I79_010118, Eukaryotic translation initiation factor 5B, Cricetulus griseus [G3HHL3]

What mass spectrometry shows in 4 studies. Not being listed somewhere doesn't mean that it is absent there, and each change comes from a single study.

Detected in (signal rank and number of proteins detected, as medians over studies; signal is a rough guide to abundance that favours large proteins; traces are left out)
- CHO-K1 cells; rank 740 of 4400 (3 studies, 560 to 930)
- CHO-K1GS cells; rank 770 of 4700 (1 study)

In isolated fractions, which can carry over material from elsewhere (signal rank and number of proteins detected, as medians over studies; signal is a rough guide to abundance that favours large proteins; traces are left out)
- CHO cells, subcellular fractions pooled; rank 890 of 4600 (1 study)